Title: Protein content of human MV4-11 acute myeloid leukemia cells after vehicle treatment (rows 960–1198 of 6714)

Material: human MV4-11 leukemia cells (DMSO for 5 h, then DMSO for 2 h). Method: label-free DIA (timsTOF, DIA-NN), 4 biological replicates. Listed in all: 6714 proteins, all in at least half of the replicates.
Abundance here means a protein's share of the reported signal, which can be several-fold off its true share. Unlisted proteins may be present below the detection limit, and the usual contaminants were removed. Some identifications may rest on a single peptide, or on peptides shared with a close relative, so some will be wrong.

960. CLPP ATP-dependent Clp protease proteolytic subunit, mitochondrial	180 ppm
961. PTDSS1 Phosphatidylserine synthase 1	180 ppm
962. HK2 Hexokinase-2	180 ppm
963. DOCK2 Dedicator of cytokinesis protein 2	180 ppm
964. AKR1A1 Aldo-keto reductase family 1 member A1	180 ppm
965. PSMD5 26S proteasome non-ATPase regulatory subunit 5	180 ppm
966. ACTL6A Actin-like protein 6A	180 ppm
967. BCL2L13 Bcl-2-like protein 13	180 ppm
968. TMCO1 Calcium load-activated calcium channel	180 ppm
969. NSFL1C NSFL1 cofactor p47	180 ppm
970. RBM39 RNA-binding protein 39	180 ppm
971. AKR1B1 Aldo-keto reductase family 1 member B1	180 ppm
972. SMARCA4 SWI/SNF-related matrix-associated actin-dependent regulator of chromatin subfamily A member 4	180 ppm
973. GSPT1 Eukaryotic peptide chain release factor GTP-binding subunit ERF3A	180 ppm
974. UNC13D Protein unc-13 homolog D	180 ppm
975. ECHDC1 Ethylmalonyl-CoA decarboxylase	180 ppm
976. ALDH1B1 Aldehyde dehydrogenase X, mitochondrial	180 ppm
977. CTSC Dipeptidyl peptidase 1	180 ppm
978. SEPTIN7 Septin-7	180 ppm
979. CACYBP Calcyclin-binding protein	180 ppm
980. SAFB2 Scaffold attachment factor B2	180 ppm
981. SF3A1 Splicing factor 3A subunit 1	180 ppm
982. SRSF9 Serine/arginine-rich splicing factor 9	180 ppm
983. RBM14 RNA-binding protein 14	180 ppm
984. PDCD10 Programmed cell death protein 10	180 ppm
985. THOP1 Thimet oligopeptidase	180 ppm
986. NDUFS7 NADH dehydrogenase [ubiquinone] iron-sulfur protein 7, mitochondrial	180 ppm
987. MGST3 Glutathione S-transferase 3, mitochondrial	180 ppm
988. NSUN2 RNA cytosine C(5)-methyltransferase NSUN2	180 ppm
989. CD53 Leukocyte surface antigen CD53	180 ppm
990. NEDD8 Ubiquitin-like protein NEDD8	180 ppm
991. SFXN1 Sideroflexin-1	180 ppm
992. PPP1CB Serine/threonine-protein phosphatase PP1-beta catalytic subunit	180 ppm
993. KCNAB2 Voltage-gated potassium channel subunit beta-2	180 ppm
994. FADS2 Acyl-CoA 6-desaturase	180 ppm
995. NAT10 RNA cytidine acetyltransferase	180 ppm
996. PRKACA cAMP-dependent protein kinase catalytic subunit alpha	180 ppm
997. VCL Vinculin	180 ppm
998. EIF4G2 Eukaryotic translation initiation factor 4 gamma 2	180 ppm
999. QTRT1 Queuine tRNA-ribosyltransferase catalytic subunit 1	180 ppm
1000. TXNDC12 Thioredoxin domain-containing protein 12	180 ppm
1001. U2SURP U2 snRNP-associated SURP motif-containing protein	180 ppm
1002. ADSL Adenylosuccinate lyase	170 ppm
1003. UGGT1 UDP-glucose:glycoprotein glucosyltransferase 1	170 ppm
1004. SLC3A2 Amino acid transporter heavy chain SLC3A2	170 ppm
1005. CPOX Oxygen-dependent coproporphyrinogen-III oxidase, mitochondrial	170 ppm
1006. SYPL1 Synaptophysin-like protein 1	170 ppm
1007. SAMM50 Sorting and assembly machinery component 50 homolog	170 ppm
1008. DRAP1 Dr1-associated corepressor	170 ppm
1009. PDHB Pyruvate dehydrogenase E1 component subunit beta, mitochondrial	170 ppm
1010. TNPO3 Transportin-3	170 ppm
1011. MRPS34 Small ribosomal subunit protein mS34	170 ppm
1012. RPL36AL Ribosomal protein eL42-like	170 ppm
1013. CDC5L Cell division cycle 5-like protein	170 ppm
1014. OTUB1 Ubiquitin thioesterase OTUB1	170 ppm
1015. TFAM Transcription factor A, mitochondrial	170 ppm
1016. ANXA4 Annexin A4	170 ppm
1017. XRCC1 DNA repair protein XRCC1	170 ppm
1018. PPP2CB/PPP2CA Serine/threonine-protein phosphatase 2A catalytic subunit beta isoform	170 ppm
1019. FAM120A Constitutive coactivator of PPAR-gamma-like protein 1	170 ppm
1020. NPEPPS Puromycin-sensitive aminopeptidase	170 ppm
1021. TPD52 Tumor protein D52	170 ppm
1022. AIFM1 Apoptosis-inducing factor 1, mitochondrial	170 ppm
1023. ACOT13 Acyl-coenzyme A thioesterase 13	170 ppm
1024. MRTO4 mRNA turnover protein 4 homolog	170 ppm
1025. MANF Mesencephalic astrocyte-derived neurotrophic factor	170 ppm
1026. UFC1 Ubiquitin-fold modifier-conjugating enzyme 1	170 ppm
1027. TMEM70 Transmembrane protein 70, mitochondrial	170 ppm
1028. POMP Proteasome maturation protein	170 ppm
1029. MTAP S-methyl-5'-thioadenosine phosphorylase	170 ppm
1030. HUWE1 E3 ubiquitin-protein ligase HUWE1	170 ppm
1031. FUCA1 Tissue alpha-L-fucosidase	170 ppm
1032. VPS29 Vacuolar protein sorting-associated protein 29	170 ppm
1033. RANBP1 Ran-specific GTPase-activating protein	170 ppm
1034. CHCHD3 MICOS complex subunit MIC19	170 ppm
1035. CYB5R3 NADH-cytochrome b5 reductase 3	170 ppm
1036. NRDC Nardilysin	170 ppm
1037. ACIN1 Apoptotic chromatin condensation inducer in the nucleus	170 ppm
1038. ATP13A1 Endoplasmic reticulum transmembrane helix translocase	170 ppm
1039. USO1 General vesicular transport factor p115	170 ppm
1040. NDUFV1 NADH dehydrogenase [ubiquinone] flavoprotein 1, mitochondrial	170 ppm
1041. AP1G1 AP-1 complex subunit gamma-1	170 ppm
1042. DNM3 Dynamin-3	170 ppm
1043. ABCF2 ATP-binding cassette sub-family F member 2	170 ppm
1044. SMC3 Structural maintenance of chromosomes protein 3	170 ppm
1045. AASDHPPT L-aminoadipate-semialdehyde dehydrogenase-phosphopantetheinyl transferase	170 ppm
1046. LIPA Lysosomal acid lipase/cholesteryl ester hydrolase	170 ppm
1047. NDUFS3 NADH dehydrogenase [ubiquinone] iron-sulfur protein 3, mitochondrial	170 ppm
1048. MAGT1 Dolichyl-diphosphooligosaccharide--protein glycosyltransferase subunit MAGT1	170 ppm
1049. FXR1 RNA-binding protein FXR1	170 ppm
1050. DLAT Dihydrolipoyllysine-residue acetyltransferase component of pyruvate dehydrogenase complex, mitochondrial	170 ppm
1051. PAFAH1B1 Platelet-activating factor acetylhydrolase IB subunit beta	170 ppm
1052. PSMC4 26S proteasome regulatory subunit 6B	170 ppm
1053. ALDOC Fructose-bisphosphate aldolase C	170 ppm
1054. NDUFS8 NADH dehydrogenase [ubiquinone] iron-sulfur protein 8, mitochondrial	170 ppm
1055. PSMB8 Proteasome subunit beta type-8	170 ppm
1056. HINT2 Adenosine 5'-monophosphoramidase HINT2	160 ppm
1057. EIF2A Eukaryotic translation initiation factor 2A	160 ppm
1058. RAB4B Ras-related protein Rab-4B	160 ppm
1059. IGF2BP1 Insulin-like growth factor 2 mRNA-binding protein 1	160 ppm
1060. CLEC11A C-type lectin domain family 11 member A	160 ppm
1061. SNX5 Sorting nexin-5	160 ppm
1062. PFDN6 Prefoldin subunit 6	160 ppm
1063. MPG DNA-3-methyladenine glycosylase	160 ppm
1064. SPOCK1 Testican-1	160 ppm
1065. CPT1A Carnitine O-palmitoyltransferase 1, liver isoform	160 ppm
1066. HNMT Histamine N-methyltransferase	160 ppm
1067. DPM1 Dolichol-phosphate mannosyltransferase subunit 1	160 ppm
1068. ACSL3 Fatty acid CoA ligase Acsl3	160 ppm
1069. CHMP4B Charged multivesicular body protein 4b	160 ppm
1070. PLPBP Pyridoxal phosphate homeostasis protein	160 ppm
1071. NUP54 Nucleoporin p54	160 ppm
1072. SEC24C Protein transport protein Sec24C	160 ppm
1073. CAMK2G Calcium/calmodulin-dependent protein kinase type II subunit gamma	160 ppm
1074. ARF6 ADP-ribosylation factor 6	160 ppm
1075. AKR1E2 1,5-anhydro-D-fructose reductase	160 ppm
1076. TLR2 Toll-like receptor 2	160 ppm
1077. SRSF5 Serine/arginine-rich splicing factor 5	160 ppm
1078. ILKAP Integrin-linked kinase-associated serine/threonine phosphatase 2C	160 ppm
1079. ADK Adenosine kinase	160 ppm
1080. ZMPSTE24 CAAX prenyl protease 1 homolog	160 ppm
1081. CYBC1 Cytochrome b-245 chaperone 1	160 ppm
1082. ETHE1 Persulfide dioxygenase ETHE1, mitochondrial	160 ppm
1083. PES1 Pescadillo homolog	160 ppm
1084. PCMT1 Protein-L-isoaspartate(D-aspartate) O-methyltransferase	160 ppm
1085. TRAPPC3 Trafficking protein particle complex subunit 3	160 ppm
1086. UBE2L3 Ubiquitin-conjugating enzyme E2 L3	160 ppm
1087. PSPC1 Paraspeckle component 1	160 ppm
1088. SFN 14-3-3 protein sigma	160 ppm
1089. SLC16A3 Monocarboxylate transporter 4	160 ppm
1090. LACTB2 Endoribonuclease LACTB2	160 ppm
1091. LETMD1 LETM1 domain-containing protein 1	160 ppm
1092. HSPBP1 Hsp70-binding protein 1	160 ppm
1093. UROD Uroporphyrinogen decarboxylase	160 ppm
1094. RAP1GDS1 Rap1 GTPase-GDP dissociation stimulator 1	160 ppm
1095. NAA10 N-alpha-acetyltransferase 10	160 ppm
1096. SMU1 WD40 repeat-containing protein SMU1	160 ppm
1097. HEXB Beta-hexosaminidase subunit beta	160 ppm
1098. MTA2 Metastasis-associated protein MTA2	160 ppm
1099. COX7A2 Cytochrome c oxidase subunit 7A2, mitochondrial	160 ppm
1100. RFC5 Replication factor C subunit 5	160 ppm
1101. NHERF1 Na(+)/H(+) exchange regulatory cofactor NHE-RF1	160 ppm
1102. PGRMC2 Membrane-associated progesterone receptor component 2	160 ppm
1103. ARHGEF1 Rho guanine nucleotide exchange factor 1	160 ppm
1104. NEK9 Serine/threonine-protein kinase Nek9	160 ppm
1105. AGPS Alkyldihydroxyacetonephosphate synthase, peroxisomal	160 ppm
1106. LASP1 LIM and SH3 domain protein 1	160 ppm
1107. MMAB Corrinoid adenosyltransferase MMAB	160 ppm
1108. KPNA2 Importin subunit alpha-1	160 ppm
1109. ATP6V1G1 V-type proton ATPase subunit G 1	160 ppm
1110. HMGN2 Non-histone chromosomal protein HMG-17	160 ppm
1111. UQCRQ Cytochrome b-c1 complex subunit 8	160 ppm
1112. NUP93 Nuclear pore complex protein Nup93	160 ppm
1113. RRM1 Ribonucleoside-diphosphate reductase large subunit	160 ppm
1114. RANGAP1 Ran GTPase-activating protein 1	160 ppm
1115. GCN1 Stalled ribosome sensor GCN1	160 ppm
1116. PHGDH D-3-phosphoglycerate dehydrogenase	160 ppm
1117. PRPF4 U4/U6 small nuclear ribonucleoprotein Prp4	160 ppm
1118. ACAA2 3-ketoacyl-CoA thiolase, mitochondrial	160 ppm
1119. ALDH18A1 Delta-1-pyrroline-5-carboxylate synthase	160 ppm
1120. PSMG1 Proteasome assembly chaperone 1	160 ppm
1121. DDX27 Probable ATP-dependent RNA helicase DDX27	160 ppm
1122. AHSA1 Activator of 90 kDa heat shock protein ATPase homolog 1	160 ppm
1123. KRT87P/KRT86/KRT83/… Putative keratin-87 protein	160 ppm
1124. CTSZ Cathepsin Z	160 ppm
1125. MRPL47 Large ribosomal subunit protein uL29m	160 ppm
1126. YARS1 Tyrosine--tRNA ligase, cytoplasmic	160 ppm
1127. CCDC47 PAT complex subunit CCDC47	160 ppm
1128. NCSTN Nicastrin	160 ppm
1129. AIP AH receptor-interacting protein	150 ppm
1130. SERPINH1 Serpin H1	150 ppm
1131. NDUFA9 NADH dehydrogenase [ubiquinone] 1 alpha subcomplex subunit 9, mitochondrial	150 ppm
1132. CBR1 Carbonyl reductase [NADPH] 1	150 ppm
1133. NUMA1 Nuclear mitotic apparatus protein 1	150 ppm
1134. SRSF11 Serine/arginine-rich splicing factor 11	150 ppm
1135. SLC1A5 Neutral amino acid transporter B(0)	150 ppm
1136. PDE12 2',5'-phosphodiesterase 12	150 ppm
1137. RPA3 Replication protein A 14 kDa subunit	150 ppm
1138. SCAMP3 Secretory carrier-associated membrane protein 3	150 ppm
1139. SEC11C Signal peptidase complex catalytic subunit SEC11C	150 ppm
1140. MAPK14 Mitogen-activated protein kinase 14	150 ppm
1141. ATP6V1E1 V-type proton ATPase subunit E 1	150 ppm
1142. DHCR7 7-dehydrocholesterol reductase	150 ppm
1143. COMT Catechol O-methyltransferase	150 ppm
1144. TMED4 Transmembrane emp24 domain-containing protein 4	150 ppm
1145. GMPPB Mannose-1-phosphate guanylyltransferase catalytic subunit beta	150 ppm
1146. SMAP2 Stromal membrane-associated protein 2	150 ppm
1147. PCNP PEST proteolytic signal-containing nuclear protein	150 ppm
1148. DDX23 Probable ATP-dependent RNA helicase DDX23	150 ppm
1149. CD70 CD70 antigen	150 ppm
1150. ERMP1 Endoplasmic reticulum metallopeptidase 1	150 ppm
1151. ATP6V1H V-type proton ATPase subunit H	150 ppm
1152. MYBBP1A Myb-binding protein 1A	150 ppm
1153. DLD Dihydrolipoyl dehydrogenase, mitochondrial	150 ppm
1154. THOC2 THO complex subunit 2	150 ppm
1155. PHYKPL 5-phosphohydroxy-L-lysine phospho-lyase	150 ppm
1156. PACSIN2 Protein kinase C and casein kinase substrate in neurons protein 2	150 ppm
1157. NOP58 Nucleolar protein 58	150 ppm
1158. TUBB3 Tubulin beta-3 chain	150 ppm
1159. CASP3 Caspase-3	150 ppm
1160. PEPD Xaa-Pro dipeptidase	150 ppm
1161. LDAH Lipid droplet-associated hydrolase	150 ppm
1162. PGAM5 Serine/threonine-protein phosphatase PGAM5, mitochondrial	150 ppm
1163. ARL2 ADP-ribosylation factor-like protein 2	150 ppm
1164. NDUFB8 NADH dehydrogenase [ubiquinone] 1 beta subcomplex subunit 8, mitochondrial	150 ppm
1165. CCAR1 Cell division cycle and apoptosis regulator protein 1	150 ppm
1166. TRMT10C tRNA methyltransferase 10 homolog C	150 ppm
1167. SYNGR2 Synaptogyrin-2	150 ppm
1168. ACO2 Aconitate hydratase, mitochondrial	150 ppm
1169. CDK1 Cyclin-dependent kinase 1	150 ppm
1170. WDR82 WD repeat-containing protein 82	150 ppm
1171. NDUFA2 NADH dehydrogenase [ubiquinone] 1 alpha subcomplex subunit 2	150 ppm
1172. GRM4 Metabotropic glutamate receptor 4	150 ppm
1173. MKI67 Proliferation marker protein Ki-67	150 ppm
1174. CNOT1 CCR4-NOT transcription complex subunit 1	150 ppm
1175. NUFIP2 FMR1-interacting protein NUFIP2	150 ppm
1176. RABIF Guanine nucleotide exchange factor MSS4	150 ppm
1177. SERPINB8 Serpin B8	150 ppm
1178. GRHPR Glyoxylate reductase/hydroxypyruvate reductase	150 ppm
1179. CAPZA2 F-actin-capping protein subunit alpha-2	150 ppm
1180. MRPL11 Large ribosomal subunit protein uL11m	150 ppm
1181. EML2 Echinoderm microtubule-associated protein-like 2	150 ppm
1182. SLC1A4 Neutral amino acid transporter A	150 ppm
1183. ARL1 ADP-ribosylation factor-like protein 1	150 ppm
1184. EIF4H Eukaryotic translation initiation factor 4H	150 ppm
1185. CAPN2 Calpain-2 catalytic subunit	150 ppm
1186. HEBP2 Heme-binding protein 2	150 ppm
1187. MRPS23 Small ribosomal subunit protein mS23	150 ppm
1188. ECPAS Proteasome adapter and scaffold protein ECM29	150 ppm
1189. GSTK1 Glutathione S-transferase kappa 1	150 ppm
1190. PRKAR1A cAMP-dependent protein kinase type I-alpha regulatory subunit	150 ppm
1191. GGT1 Glutathione hydrolase 1 proenzyme	150 ppm
1192. SYK Tyrosine-protein kinase SYK	150 ppm
1193. SQSTM1 Sequestosome-1	150 ppm
1194. STK24 Serine/threonine-protein kinase 24	140 ppm
1195. UAP1L1 UDP-N-acetylhexosamine pyrophosphorylase-like protein 1	140 ppm
1196. LYN Tyrosine-protein kinase Lyn	140 ppm
1197. RPS27L Ribosomal protein eS27-like	140 ppm
1198. UBXN1 UBX domain-containing protein 1	140 ppm